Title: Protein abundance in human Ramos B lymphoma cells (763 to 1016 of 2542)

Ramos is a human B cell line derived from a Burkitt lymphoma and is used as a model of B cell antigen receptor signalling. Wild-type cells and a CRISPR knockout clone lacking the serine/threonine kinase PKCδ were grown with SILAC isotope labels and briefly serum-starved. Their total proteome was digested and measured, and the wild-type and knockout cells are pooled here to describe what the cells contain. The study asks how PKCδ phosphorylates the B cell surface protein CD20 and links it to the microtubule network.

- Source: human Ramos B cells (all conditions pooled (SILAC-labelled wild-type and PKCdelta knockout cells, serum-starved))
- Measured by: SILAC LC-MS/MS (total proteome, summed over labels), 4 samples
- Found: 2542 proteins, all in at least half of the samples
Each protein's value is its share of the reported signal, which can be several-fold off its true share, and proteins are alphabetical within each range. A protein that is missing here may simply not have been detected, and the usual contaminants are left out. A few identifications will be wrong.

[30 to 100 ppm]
gene,accession,protein name
ABCF2,Q9UG63,ATP-binding cassette sub-family F member 2
ACIN1,Q9UKV3,Apoptotic chromatin condensation inducer in the nucleus
ACP1,P24666,Low molecular weight phosphotyrosine protein phosphatase
ACTL6A,O96019,Actin-like protein 6A
ADAR,P55265,Double-stranded RNA-specific adenosine deaminase
ADRM1,Q16186,Proteasomal ubiquitin receptor ADRM1
AP1G1,O43747,AP-1 complex subunit gamma-1
APRT,P07741,Adenine phosphoribosyltransferase
ARF5,P84085,ADP-ribosylation factor 5
ARHGEF2,Q92974,Rho guanine nucleotide exchange factor 2
ARPC5,O15511,Actin-related protein 2/3 complex subunit 5
ATAD3A/ATAD3B,Q9NVI7,ATPase family AAA domain-containing protein 3A
ATP5ME,P56385,"ATP synthase F(0) complex subunit e, mitochondrial"
ATP5MF,P56134,"ATP synthase F(0) complex subunit f, mitochondrial"
ATP5MK,Q96IX5,"ATP synthase F(0) complex subunit k, mitochondrial"
ATP5PF,P18859,"ATP synthase peripheral stalk subunit F6, mitochondrial"
ATXN2L,Q8WWM7,Ataxin-2-like protein
BOLA2,Q9H3K6,BolA-like protein 2
BPNT1,O95861,"3'(2'),5'-bisphosphate nucleotidase 1"
BSG,P35613,Basigin
BTK,Q06187,Tyrosine-protein kinase BTK
BUB3,O43684,Mitotic checkpoint protein BUB3
CAB39,Q9Y376,Calcium-binding protein 39
CARS1,P49589,"Cysteine--tRNA ligase, cytoplasmic"
CBX5,P45973,Chromobox protein homolog 5
CD37,P11049,Leukocyte antigen CD37
CD81,P60033,CD81 antigen
CDK12,Q9NYV4,Cyclin-dependent kinase 12
CHTOP,Q9Y3Y2,Chromatin target of PRMT1 protein
CIRBP,Q14011,Cold-inducible RNA-binding protein
CISD1,Q9NZ45,CDGSH iron-sulfur domain-containing protein 1
CKAP5,Q14008,Cytoskeleton-associated protein 5
CLNS1A,P54105,Methylosome subunit pICln
CLTA,P09496,Clathrin light chain A
CMPK1,P30085,UMP-CMP kinase
COPB2,P35606,Coatomer subunit beta'
COPE,O14579,Coatomer subunit epsilon
COPS3,Q9UNS2,COP9 signalosome complex subunit 3
COPS4,Q9BT78,COP9 signalosome complex subunit 4
COPZ1,P61923,Coatomer subunit zeta-1
COX5B,P10606,"Cytochrome c oxidase subunit 5B, mitochondrial"
CSNK2A2,P19784,Casein kinase II subunit alpha'
DAP3,P51398,Small ribosomal subunit protein mS29
DAZAP1,Q96EP5,DAZ-associated protein 1
DCTN1,Q14203,Dynactin subunit 1
DDOST,P39656,Dolichyl-diphosphooligosaccharide--protein glycosyltransferase 48 kDa subunit
DDX27,Q96GQ7,Probable ATP-dependent RNA helicase DDX27
DDX46,Q7L014,Probable ATP-dependent RNA helicase DDX46
DEK,P35659,Protein DEK
DFFA,O00273,DNA fragmentation factor subunit alpha
DHX30,Q7L2E3,ATP-dependent RNA helicase DHX30
DNAJA2,O60884,DnaJ homolog subfamily A member 2
DNAJC7,Q99615,DnaJ homolog subfamily C member 7
DNAJC8,O75937,DnaJ homolog subfamily C member 8
DNM2,P50570,Dynamin-2
DNMT1,P26358,DNA (cytosine-5)-methyltransferase 1
DPP3,Q9NY33,Dipeptidyl peptidase 3
DPYSL2,Q16555,Dihydropyrimidinase-related protein 2
DYNC1LI1,Q9Y6G9,Cytoplasmic dynein 1 light intermediate chain 1
EBNA1BP2,Q99848,Probable rRNA-processing protein EBP2
EDF1,O60869,Endothelial differentiation-related factor 1
EIF1AX/EIF1AY,P47813,"Eukaryotic translation initiation factor 1A, X-chromosomal"
EIF2B1,Q14232,Translation initiation factor eIF2B subunit alpha
ELOC,Q15369,Elongin-C
ENSA,O43768,Alpha-endosulfine
EPS15,P42566,Epidermal growth factor receptor substrate 15
ERO1A,Q96HE7,ERO1-like protein alpha
FAM98A,Q8NCA5,Protein FAM98A
FDFT1,P37268,Squalene synthase
FDX1,P10109,"Adrenodoxin, mitochondrial"
FUBP3,Q96I24,Far upstream element-binding protein 3
GAR1,Q9NY12,H/ACA ribonucleoprotein complex subunit 1
GFPT1,Q06210,Glutamine--fructose-6-phosphate aminotransferase [isomerizing] 1
GLRX5,Q86SX6,"Glutaredoxin-related protein 5, mitochondrial"
GMFB/GMFG,P60983,Glia maturation factor beta
GNB1,P62873,Guanine nucleotide-binding protein G(I)/G(S)/G(T) subunit beta-1
GNL3,Q9BVP2,Guanine nucleotide-binding protein-like 3
GSTM1,P09488,Glutathione S-transferase Mu 1
GTPBP4,Q9BZE4,GTP-binding protein 4
HACD3,Q9P035,Very-long-chain (3R)-3-hydroxyacyl-CoA dehydratase 3
HADH,Q16836,"Hydroxyacyl-coenzyme A dehydrogenase, mitochondrial"
HCFC1,P51610,Host cell factor 1
HDGF,P51858,Hepatoma-derived growth factor
HDLBP,Q00341,Vigilin
HEATR1,Q9H583,HEAT repeat-containing protein 1
HNRNPUL1,Q9BUJ2,Heterogeneous nuclear ribonucleoprotein U-like protein 1
HP1BP3,Q5SSJ5,Heterochromatin protein 1-binding protein 3
HSD17B4,P51659,Peroxisomal multifunctional enzyme type 2
HSPBP1,Q9NZL4,Hsp70-binding protein 1
HUWE1,Q7Z6Z7,E3 ubiquitin-protein ligase HUWE1
IDH2,P48735,"Isocitrate dehydrogenase [NADP], mitochondrial"
IDI1,Q13907,Isopentenyl-diphosphate Delta-isomerase 1
IFI16,Q16666,Gamma-interferon-inducible protein 16
INTS7,Q9NVH2,Integrator complex subunit 7
IST1,P53990,IST1 homolog
JPT1,Q9UK76,Jupiter microtubule associated homolog 1
LAMP2,P13473,Lysosome-associated membrane glycoprotein 2
LARP1,Q6PKG0,La-related protein 1
LARS1,Q9P2J5,"Leucine--tRNA ligase, cytoplasmic"
LIMD2,Q9BT23,LIM domain-containing protein 2
LMAN2,Q12907,Vesicular integral-membrane protein VIP36
LRRC47,Q8N1G4,Leucine-rich repeat-containing protein 47
LSM3,P62310,U6 snRNA-associated Sm-like protein LSm3
LYPLA1,O75608,Acyl-protein thioesterase 1
MAPK1,P28482,Mitogen-activated protein kinase 1
MAPRE2,Q15555,Microtubule-associated protein RP/EB family member 2
MAT2B,Q9NZL9,Methionine adenosyltransferase 2 subunit beta
MCTS1/MCTS2,Q9ULC4,Malignant T-cell-amplified sequence 1
ME2,P23368,"NAD-dependent malic enzyme, mitochondrial"
MIX23,Q4VC31,Protein MIX23
MKI67,P46013,Proliferation marker protein Ki-67
MS4A1,P11836,B-lymphocyte antigen CD20
MSH2,P43246,DNA mismatch repair protein Msh2
MTA2,O94776,Metastasis-associated protein MTA2
MTHFD2,P13995,"Bifunctional methylenetetrahydrofolate dehydrogenase/cyclohydrolase, mitochondrial"
MTREX,P42285,Exosome RNA helicase MTR4
MYBBP1A,Q9BQG0,Myb-binding protein 1A
MYO1E,Q12965,Unconventional myosin-Ie
NAA50,Q9GZZ1,N-alpha-acetyltransferase 50
NAPA,P54920,Alpha-soluble NSF attachment protein
NAT10,Q9H0A0,RNA cytidine acetyltransferase
NCAPD2,Q15021,Condensin complex subunit 1
NCAPG,Q9BPX3,Condensin complex subunit 3
NDUFA5,Q16718,NADH dehydrogenase [ubiquinone] 1 alpha subcomplex subunit 5
NDUFA6,P56556,NADH dehydrogenase [ubiquinone] 1 alpha subcomplex subunit 6
NDUFA9,Q16795,"NADH dehydrogenase [ubiquinone] 1 alpha subcomplex subunit 9, mitochondrial"
NDUFS2,O75306,"NADH dehydrogenase [ubiquinone] iron-sulfur protein 2, mitochondrial"
NDUFS3,O75489,"NADH dehydrogenase [ubiquinone] iron-sulfur protein 3, mitochondrial"
NDUFV2,P19404,"NADH dehydrogenase [ubiquinone] flavoprotein 2, mitochondrial"
NEDD8,Q15843,Ubiquitin-like protein NEDD8
NFKBIB,Q15653,NF-kappa-B inhibitor beta
NLRP2,Q9NX02,"NACHT, LRR and PYD domains-containing protein 2"
NSDHL,Q15738,"Sterol-4-alpha-carboxylate 3-dehydrogenase, decarboxylating"
NSF,P46459,Vesicle-fusing ATPase
NSFL1C,Q9UNZ2,NSFL1 cofactor p47
NUMA1,Q14980,Nuclear mitotic apparatus protein 1
NUP155,O75694,Nuclear pore complex protein Nup155
OGDH,Q02218,2-oxoglutarate dehydrogenase complex component E1
PAFAH1B2,P68402,Platelet-activating factor acetylhydrolase IB subunit alpha2
PBK,Q96KB5,Lymphokine-activated killer T-cell-originated protein kinase
PCNP,Q8WW12,PEST proteolytic signal-containing nuclear protein
PEA15,Q15121,Astrocytic phosphoprotein PEA-15
PES1,O00541,Pescadillo homolog
PFDN5,Q99471,Prefoldin subunit 5
PFKP,Q01813,"ATP-dependent 6-phosphofructokinase, platelet type"
PLEK,P08567,Pleckstrin
PMPCA,Q10713,Mitochondrial-processing peptidase subunit alpha
PNPT1,Q8TCS8,"Polyribonucleotide nucleotidyltransferase 1, mitochondrial"
PPAT,Q06203,Amidophosphoribosyltransferase
PPIF,P30405,"Peptidyl-prolyl cis-trans isomerase F, mitochondrial"
PPIH,O43447,Peptidyl-prolyl cis-trans isomerase H
PPP1CB,P62140,Serine/threonine-protein phosphatase PP1-beta catalytic subunit
PPP2R5D,Q14738,Serine/threonine-protein phosphatase 2A 56 kDa regulatory subunit delta isoform
PPP5C,P53041,Serine/threonine-protein phosphatase 5
PRDX4,Q13162,Peroxiredoxin-4
PRPSAP2,O60256,Phosphoribosyl pyrophosphate synthase-associated protein 2
PSIP1,O75475,PC4 and SFRS1-interacting protein
PSMB4,P28070,Proteasome subunit beta type-4
PSMB7,Q99436,Proteasome subunit beta type-7
PSMB8,P28062,Proteasome subunit beta type-8
PSMD14,O00487,26S proteasome non-ATPase regulatory subunit 14
PSPC1,Q8WXF1,Paraspeckle component 1
PTRH2,Q9Y3E5,"Peptidyl-tRNA hydrolase 2, mitochondrial"
QDPR,P09417,Dihydropteridine reductase
RAB14,P61106,Ras-related protein Rab-14
RAB2A/RAB2B,P61019,Ras-related protein Rab-2A
RAB3GAP2,Q9H2M9,Rab3 GTPase-activating protein non-catalytic subunit
RAB8A,P61006,Ras-related protein Rab-8A
RAE1,P78406,mRNA export factor RAE1
RANBP2,P49792,E3 SUMO-protein ligase RanBP2
RAVER1,Q8IY67,Ribonucleoprotein PTB-binding 1
RBM28,Q9NW13,RNA-binding protein 28
RECQL,P46063,ATP-dependent DNA helicase Q1
RFC3,P40938,Replication factor C subunit 3
RFC4,P35249,Replication factor C subunit 4
RFTN1,Q14699,Raftlin
RPA1,P27694,Replication protein A 70 kDa DNA-binding subunit
RPF2,Q9H7B2,Ribosome production factor 2 homolog
RPL37A,P61513,Large ribosomal subunit protein eL43
RPN2,P04844,Dolichyl-diphosphooligosaccharide--protein glycosyltransferase subunit 2
RPS29,P62273,Small ribosomal subunit protein uS14
RRP12,Q5JTH9,RRP12-like protein
RRP1B,Q14684,Ribosomal RNA processing protein 1 homolog B
S100A4,P26447,Protein S100-A4
SAE1,Q9UBE0,SUMO-activating enzyme subunit 1
SAP18,O00422,Histone deacetylase complex subunit SAP18
SCP2,P22307,Sterol carrier protein 2
SCRN1,Q12765,Secernin-1
SDHA,P31040,"Succinate dehydrogenase [ubiquinone] flavoprotein subunit, mitochondrial"
SEC24C,P53992,Protein transport protein Sec24C
SERPINB9,P50453,Serpin B9
SET,Q01105,Protein SET
SF1,Q15637,Splicing factor 1
SF3B5,Q9BWJ5,Splicing factor 3B subunit 5
SF3B6,Q9Y3B4,Splicing factor 3B subunit 6
SGTA,O43765,Small glutamine-rich tetratricopeptide repeat-containing protein alpha
SH3BGRL,O75368,Adapter SH3BGRL
SKIC8,Q9GZS3,Superkiller complex protein 8
SKP1,P63208,S-phase kinase-associated protein 1
SLC25A1,P53007,"Tricarboxylate transport protein, mitochondrial"
SLC25A11,Q02978,Mitochondrial 2-oxoglutarate/malate carrier protein
SLTM,Q9NWH9,SAFB-like transcription modulator
SMC1A,Q14683,Structural maintenance of chromosomes protein 1A
SMC4,Q9NTJ3,Structural maintenance of chromosomes protein 4
SMU1,Q2TAY7,WD40 repeat-containing protein SMU1
SNRPC,P09234,U1 small nuclear ribonucleoprotein C
SNW1,Q13573,SNW domain-containing protein 1
SORD,Q00796,Sorbitol dehydrogenase
SP140L,Q9H930,Nuclear body protein SP140-like protein
SPCS2,Q15005,Signal peptidase complex subunit 2
SRI,P30626,Sorcin
SRP68,Q9UHB9,Signal recognition particle subunit SRP68
SRP72,O76094,Signal recognition particle subunit SRP72
SRRM1,Q8IYB3,Serine/arginine repetitive matrix protein 1
SRSF11,Q05519,Serine/arginine-rich splicing factor 11
STOML2,Q9UJZ1,"Stomatin-like protein 2, mitochondrial"
STRBP,Q96SI9,Spermatid perinuclear RNA-binding protein
SUB1,P53999,Activated RNA polymerase II transcriptional coactivator p15
SUCLG1,P53597,"Succinate--CoA ligase [ADP/GDP-forming] subunit alpha, mitochondrial"
SUMO1,P63165,Small ubiquitin-related modifier 1
TATDN1,Q6P1N9,Deoxyribonuclease TATDN1
TCEA1,P23193,Transcription elongation factor A protein 1
TCOF1,Q13428,Treacle protein
TFAM,Q00059,"Transcription factor A, mitochondrial"
TIMM44,O43615,Mitochondrial import inner membrane translocase subunit TIM44
TIMM50,Q3ZCQ8,Mitochondrial import inner membrane translocase subunit TIM50
TMED10,P49755,Transmembrane emp24 domain-containing protein 10
TOMM34,Q15785,Mitochondrial import receptor subunit TOM34
TOMM40,O96008,Mitochondrial import receptor subunit TOM40 homolog
TPD52,P55327,Tumor protein D52
TRA2A,Q13595,Transformer-2 protein homolog alpha
TRIM25,Q14258,E3 ubiquitin/ISG15 ligase TRIM25
TRMT112,Q9UI30,Multifunctional methyltransferase subunit TRM112-like protein
TSN,Q15631,Translin
TUBA1C,Q9BQE3,Tubulin alpha-1C chain
TUBB2B/TUBB2A,Q9BVA1,Tubulin beta-2B chain
TXNRD1,Q16881,"Thioredoxin reductase 1, cytoplasmic"
UBAP2L,Q14157,Ubiquitin-associated protein 2-like
UBE2K,P61086,Ubiquitin-conjugating enzyme E2 K
UBLCP1,Q8WVY7,Ubiquitin-like domain-containing CTD phosphatase 1
UCHL5,Q9Y5K5,Ubiquitin carboxyl-terminal hydrolase isozyme L5
UGP2,Q16851,UTP--glucose-1-phosphate uridylyltransferase
UMPS,P11172,Uridine 5'-monophosphate synthase
UQCRB,P14927,Cytochrome b-c1 complex subunit 7
UQCRFS1/UQCRFS1P1,P47985,"Cytochrome b-c1 complex subunit Rieske, mitochondrial"
UQCRQ,O14949,Cytochrome b-c1 complex subunit 8
VAT1,Q99536,Synaptic vesicle membrane protein VAT-1 homolog
VBP1,P61758,Prefoldin subunit 3
VPS29,Q9UBQ0,Vacuolar protein sorting-associated protein 29
WAS,P42768,Actin nucleation-promoting factor WAS
WDR43,Q15061,WD repeat-containing protein 43
WIPF1,O43516,WAS/WASL-interacting protein family member 1
XRN2,Q9H0D6,5'-3' exoribonuclease 2
YWHAH,Q04917,14-3-3 protein eta